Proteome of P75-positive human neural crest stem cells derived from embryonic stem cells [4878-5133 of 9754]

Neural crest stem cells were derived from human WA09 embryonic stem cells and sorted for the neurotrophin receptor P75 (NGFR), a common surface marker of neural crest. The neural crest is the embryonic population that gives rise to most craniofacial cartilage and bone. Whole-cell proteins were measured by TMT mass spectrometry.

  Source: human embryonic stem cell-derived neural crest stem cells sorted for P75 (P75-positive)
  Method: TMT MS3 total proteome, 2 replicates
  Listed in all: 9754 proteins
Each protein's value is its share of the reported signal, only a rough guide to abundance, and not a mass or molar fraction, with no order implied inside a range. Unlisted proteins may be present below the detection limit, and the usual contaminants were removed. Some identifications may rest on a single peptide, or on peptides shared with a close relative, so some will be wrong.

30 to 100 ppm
Actin-binding LIM protein 1 (ABLIM1); Ankyrin repeat- and BTB/POZ domain-containing protein 3 (ABTB3); Alpha-1,3/1,6-mannosyltransferase ALG2 (ALG2); Serine/threonine-protein phosphatase 6 regulatory ankyrin repeat subunit B (ANKRD44); Anthrax toxin receptor 1 (ANTXR1); AP-2 complex subunit sigma (AP2S1); AP-4 complex subunit epsilon-1 (AP4E1); Arginase-2, mitochondrial (ARG2); Rho GTPase-activating protein 10 (ARHGAP10); Abnormal spindle-like microcephaly-associated protein (ASPM).
Autophagy-related protein 2 homolog B (ATG2B); V-type proton ATPase subunit G 1 (ATP6V1G1); Probable phospholipid-transporting ATPase IIA (ATP9A); Aurora kinase B (AURKB); Brain and acute leukemia cytoplasmic protein (BAALC); Bromodomain adjacent to zinc finger domain protein 2B (BAZ2B); Beclin-1 (BECN1); BRCA1-associated protein (BRAP); Transcription factor IIIB 90 kDa subunit (BRF1); Breast cancer metastasis-suppressor 1-like protein (BRMS1L).
Peregrin (BRPF1); Uncharacterized protein C11orf98 (C11orf98); Cell adhesion molecule 4 (CADM4); Guided entry of tail-anchored proteins factor CAMLG (CAMLG); Coiled-coil domain-containing protein 102A (CCDC102A); Coiled-coil domain-containing protein 71 (CCDC71); Cerebral cavernous malformations 2 protein (CCM2); G2/mitotic-specific cyclin-B2 (CCNB2); Cyclin-Y-like protein 1 (CCNYL1); Endosialin (CD248).
Cell division cycle protein 20 homolog (CDC20); Cell division cycle-associated 7-like protein (CDCA7L); Cyclin-dependent kinase 6 (CDK6); CDKN2AIP N-terminal-like protein (CDKN2AIPNL); Major centromere autoantigen B (CENPB); Centrosomal protein of 85 kDa (CEP85); Charged multivesicular body protein 3 (CHMP3); N-chimaerin (CHN1); Chromatin accessibility complex protein 1 (CHRAC1); H(+)/Cl(-) exchange transporter 7 (CLCN7).
Claspin (CLSPN); Calsyntenin-1 (CLSTN1); Cx9C motif-containing protein 4 (CMC4); Metal transporter CNNM4 (CNNM4); Contactin-associated protein 1 (CNTNAP1); Ubiquinone biosynthesis protein COQ9, mitochondrial (COQ9); Protein disulfide isomerase CRELD1 (CRELD1); Ciliary rootlet coiled-coil protein 2 (CROCC2); Cystatin-C (CST3); Alpha-catulin (CTNNAL1).
Cytochrome b-245 chaperone 1 (CYBC1); Dolichyl-diphosphooligosaccharide--protein glycosyltransferase subunit DAD1 (DAD1); Diacylglycerol lipase-beta (DAGLB); Death domain-associated protein 6 (DAXX); m7GpppN-mRNA hydrolase (DCP2); Discoidin domain-containing receptor 2 (DDR2); Probable ATP-dependent RNA helicase DDX59 (DDX59); Dehydrogenase/reductase SDR family member 1 (DHRS1); Putative pre-mRNA-splicing factor ATP-dependent RNA helicase DHX32 (DHX32); ATP-dependent RNA helicase DHX33 (DHX33).
Probable ATP-dependent RNA helicase DHX34 (DHX34); ATP synthase subunit s, mitochondrial (DMAC2L); DnaJ homolog subfamily C member 16 (DNAJC16); Probable C-mannosyltransferase DPY19L4 (DPY19L4); Protein dpy-30 homolog (DPY30); Dihydropyrimidine dehydrogenase [NADP(+)] (DPYD); Dysbindin (DTNBP1); E3 ubiquitin-protein ligase DTX3L (DTX3L); Deoxyuridine 5'-triphosphate nucleotidohydrolase, mitochondrial (DUT); Cytoplasmic dynein 2 light intermediate chain 1 (DYNC2LI1).
Protein ecdysoneless homolog (ECD); ER degradation-enhancing alpha-mannosidase-like protein 3 (EDEM3); DNA excision repair protein ERCC-5 (ERCC5); Transcription factor ETV6 (ETV6); Serine protease FAM111B (FAM111B); Protein FAM76B (FAM76B); Protocadherin Fat 3 (FAT3); F-box/LRR-repeat protein 12 (FBXL12); F-box/LRR-repeat protein 20 (FBXL20); Adrenodoxin, mitochondrial (FDX1).
Leucine-rich repeat transmembrane protein FLRT3 (FLRT3); Fructosamine-3-kinase (FN3K); Fucose-1-phosphate guanylyltransferase (FPGT); FERM domain-containing protein 8 (FRMD8); Ganglioside-induced differentiation-associated protein 2 (GDAP2); Glutamine--fructose-6-phosphate aminotransferase [isomerizing] 2 (GFPT2); DNA replication complex GINS protein PSF3 (GINS3); Glycosyltransferase 8 domain-containing protein 1 (GLT8D1); Glycerol-3-phosphate acyltransferase 4 (GPAT4); Protein Aster-C (GRAMD1C).
Transcription initiation factor IIA subunit 2 (GTF2A2); General transcription factor IIH subunit 1 (GTF2H1); Histone H2B type 1-M (H2BC14); HAUS augmin-like complex subunit 8 (HAUS8); Protein HIRA (HIRA); Iron-sulfur cluster assembly factor IBA57, mitochondrial (IBA57); Ras GTPase-activating-like protein IQGAP3 (IQGAP3); Junction-mediating and -regulatory protein (JMY); Lysine-specific histone demethylase 2 (KDM1B); Sickle tail protein homolog (KIAA1217).
Kinesin-like protein KIF22 (KIF22); Protein KTI12 homolog (KTI12); Kynurenine--oxoglutarate transaminase 1 (KYAT1); La-related protein 6 (LARP6); Lymphoid enhancer-binding factor 1 (LEF1); Protein lin-7 homolog C (LIN7C); Low-density lipoprotein receptor-related protein 2 (LRP2); Alpha-mannosidase 2x (MAN2A2); Mitogen-activated protein kinase 10 (MAPK10); E3 ubiquitin-protein ligase MARCHF5 (MARCHF5).
Methylmalonyl-CoA epimerase, mitochondrial (MCEE); Mediator of RNA polymerase II transcription subunit 28 (MED28); Mediator of RNA polymerase II transcription subunit 6 (MED6); 7SK snRNA methylphosphate capping enzyme (MEPCE); Hepatocyte growth factor receptor (MET); Protein Mis18-alpha (MIS18A); Multiple myeloma tumor-associated protein 2 (MMTAG2); DNA-3-methyladenine glycosylase (MPG); Metaxin-3 (MTX3); Myb-related protein A (MYBL1).
Unconventional myosin-Ie (MYO1E); Unconventional myosin-Vc (MYO5C); NEDD4-binding protein 2 (N4BP2); NGFI-A-binding protein 1 (NAB1); H/ACA ribonucleoprotein complex non-core subunit NAF1 (NAF1); Beta-soluble NSF attachment protein (NAPB); ATP-dependent (S)-NAD(P)H-hydrate dehydratase (NAXD); Neuronal calcium sensor 1 (NCS1); Nuclear distribution protein nudE homolog 1 (NDE1); NADH dehydrogenase [ubiquinone] 1 alpha subcomplex subunit 13 (NDUFA13).
NADH dehydrogenase [ubiquinone] 1 beta subcomplex subunit 7 (NDUFB7); Adaptin ear-binding coat-associated protein 2 (NECAP2); Negative elongation factor C/D (NELFCD); Nuclear factor NF-kappa-B p105 subunit (NFKB1); NF-kappa-B-activating protein (NKAP); H/ACA ribonucleoprotein complex subunit 3 (NOP10); 28S rRNA (cytosine-C(5))-methyltransferase (NSUN5); Tudor-interacting repair regulator protein (NUDT16L1); Obscurin (OBSCN); Deubiquitinase OTUD6B (OTUD6B).
OTU domain-containing protein 7B (OTUD7B); Prolyl 3-hydroxylase 2 (P3H2); Probable proline--tRNA ligase, mitochondrial (PARS2); Paired box protein Pax-7 (PAX7); Protocadherin-7 (PCDH7); Choline-phosphate cytidylyltransferase A (PCYT1A); Inactive tyrosine-protein kinase PEAK1 (PEAK1); Peroxisomal trans-2-enoyl-CoA reductase (PECR); 1-phosphatidylinositol 3-phosphate 5-kinase (PIKFYVE); Pleckstrin homology domain-containing family O member 1 (PLEKHO1).
Pleckstrin homology domain-containing family O member 2 (PLEKHO2); Plexin-D1 (PLXND1); Melanocyte protein PMEL (PMEL); Inositol hexakisphosphate and diphosphoinositol-pentakisphosphate kinase 1 (PPIP5K1); Protein phosphatase 1E (PPM1E); Serine/threonine-protein phosphatase 6 regulatory subunit 1 (PPP6R1); Protein regulator of cytokinesis 1 (PRC1); 5'-AMP-activated protein kinase subunit gamma-2 (PRKAG2); Serine/threonine-protein kinase D2 (PRKD2); Pre-mRNA-processing factor 40 homolog B (PRPF40B).
PH and SEC7 domain-containing protein 3 (PSD3); Prostaglandin reductase 2 (PTGR2); Pentraxin-4 (PTX4); Poliovirus receptor (PVR); Ras-related protein Rab-24 (RAB24); RAD51-associated protein 1 (RAD51AP1); Ras GTPase-activating protein 3 (RASA3); RE1-silencing transcription factor (REST); RNA exonuclease 4 (REXO4); Transcription factor RFX4 (RFX4).
Rhophilin-2 (RHPN2); Chaperone Ric-8B (RIC8B); Serine/threonine-protein kinase RIO2 (RIOK2); RNA ligase 1 (RLIG1); E3 ubiquitin-protein ligase RNF123 (RNF123); E3 ubiquitin-protein ligase RNF5 (RNF5); RNA polymerase II-associated protein 1 (RPAP1); Pseudouridylate synthase RPUSD4, mitochondrial (RPUSD4); Ribosomal RNA-processing protein 7 homolog A (RRP7A); RUN and FYVE domain-containing protein 2 (RUFY2).
Histone deacetylase complex subunit SAP30L (SAP30L); Myotubularin-related protein 13 (SBF2); Secretory carrier-associated membrane protein 2 (SCAMP2); Secernin-3 (SCRN3); Syndecan-1 (SDC1); Epimerase family protein SDR39U1 (SDR39U1); Serine dehydratase-like (SDSL); Semaphorin-3C (SEMA3C); Sideroflexin-2 (SFXN2); Small glutamine-rich tetratricopeptide repeat-containing protein beta (SGTB).
Sharpin (SHARPIN); Signal-induced proliferation-associated 1-like protein 2 (SIPA1L2); NAD-dependent protein deacetylase sirtuin-2 (SIRT2); NAD-dependent protein deacylase sirtuin-5, mitochondrial (SIRT5); Spindle and kinetochore-associated protein 3 (SKA3); Solute carrier family 12 member 4 (SLC12A4); Excitatory amino acid transporter 1 (SLC1A3); Pre-mRNA-splicing factor SLU7 (SLU7); Histone-lysine N-methyltransferase SMYD3 (SMYD3); Snurportin-1 (SNUPN).
Sterol O-acyltransferase 1 (SOAT1); Sperm-associated antigen 5 (SPAG5); Signal peptidase complex subunit 1 (SPCS1); Spindle and centriole-associated protein 1 (SPICE1); Suppressor of tumorigenicity 7 protein (ST7); Starch-binding domain-containing protein 1 (STBD1); Stromal interaction molecule 2 (STIM2); Stonin-2 (STON2); Sulfotransferase 1A1 (SULT1A1); Inactive C-alpha-formylglycine-generating enzyme 2 (SUMF2).
Synaptic vesicle glycoprotein 2A (SV2A); E3 ubiquitin-protein ligase synoviolin (SYVN1); TGF-beta-activated kinase 1 and MAP3K7-binding protein 1 (TAB1); Transcription initiation factor TFIID subunit 1 (TAF1); Transcription initiation factor TFIID subunit 4 (TAF4); Serine/threonine-protein kinase TAO2 (TAOK2); Tubulin-specific chaperone C (TBCC); Tyrosyl-DNA phosphodiesterase 2 (TDP2); Teneurin-4 (TENM4); Dimethyladenosine transferase 1, mitochondrial (TFB1M).
Thrombospondin-3 (THBS3); TIMELESS-interacting protein (TIPIN); Bax inhibitor 1 (TMBIM6); Transmembrane protein 205 (TMEM205); Transmembrane protein 230 (TMEM230); Cell cycle control protein 50A (TMEM30A); Transmembrane protein 87A (TMEM87A); Trinucleotide repeat-containing gene 18 protein (TNRC18); TOM1-like protein 1 (TOM1L1); Mitochondrial import receptor subunit TOM20 homolog (TOMM20).
Apoptosis-stimulating of p53 protein 2 (TP53BP2); Translocating chain-associated membrane protein 2 (TRAM2); Pseudouridylate synthase TRUB1 (TRUB1); Tetratricopeptide repeat protein 17 (TTC17); E3 ubiquitin-protein ligase TTC3 (TTC3); Tubby-related protein 3 (TULP3); Thioredoxin, mitochondrial (TXN2); Thioredoxin-like protein 4B (TXNL4B); Ubiquitin-conjugating enzyme E2 R2 (UBE2R2); Ubiquitin-protein ligase E3C (UBE3C).
Ubinuclein-1 (UBN1); Ubiquitin-conjugating enzyme E2 variant 3 (UEVLD); Unconventional prefoldin RPB5 interactor 1 (URI1); Vitrin (VIT); Vitamin K epoxide reductase complex subunit 1 (VKORC1); WD repeat domain phosphoinositide-interacting protein 3 (WDR45B); Serine/threonine-protein kinase WNK2 (WNK2); Telomerase Cajal body protein 1 (WRAP53); AN1-type zinc finger protein 6 (ZFAND6); Zinc finger homeobox protein 4 (ZFHX4).
mRNA decay activator protein ZFP36L1 (ZFP36L1); Zinc finger protein with KRAB and SCAN domains 8 (ZKSCAN8); Zinc finger protein 330 (ZNF330); Zinc finger protein 384 (ZNF384); Zinc finger protein 460 (ZNF460); Zinc finger protein 740 (ZNF740).